**poldip2 (Polymerase delta-interacting protein 2), Danio rerio**

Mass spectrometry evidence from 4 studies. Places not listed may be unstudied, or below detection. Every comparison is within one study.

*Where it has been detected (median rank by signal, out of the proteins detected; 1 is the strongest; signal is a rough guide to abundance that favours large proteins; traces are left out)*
- ventricle: rank 520 of 5000 (1 study)
- atrium: rank 810 of 5300 (1 study)
- PAC2 cells: rank 1200 of 6400 (1 study)
- larval trunk: rank 1700 of 5700 (1 study)
- liver: rank 2200 of 5200 (1 study)